Zea mays LOC541699 – 6-phosphogluconate dehydrogenase, decarboxylating

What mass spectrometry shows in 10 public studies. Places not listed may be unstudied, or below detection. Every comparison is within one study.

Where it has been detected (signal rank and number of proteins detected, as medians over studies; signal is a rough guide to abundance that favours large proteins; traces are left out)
• root  #95 of 1000 (5 studies, 41 to 260)
• root (Zea mays with Herbaspirillum seropedicae)  #160 of 1000 (1 study)
• callus  #450 of 1400 (1 study)
• leaf  #460 of 1500 (3 studies, 180 to 570)
• embryo  #1100 of 1700 (1 study)

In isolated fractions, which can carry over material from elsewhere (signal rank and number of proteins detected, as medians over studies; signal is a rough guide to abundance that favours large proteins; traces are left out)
• root apoplast, apoplastic fluid  #39 of 1200 (1 study)
• leaf, depleted of abundant proteins  #140 of 2100 (1 study)

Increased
• callus induced from immature embryo (one month) vs immature embryo — callus induced in culture from immature zygotic embryos of maize Tuxpeño VS-535 vs immature zygotic embryos of maize Tuxpeño VS-535 — 3.7-fold (n=3)
• callus induced from mature embryo (one month) vs mature embryo — callus induced in culture from mature zygotic embryos of maize Tuxpeño VS-535 vs mature zygotic embryos of maize Tuxpeño VS-535 — quantified only in Callus from mature (n=3)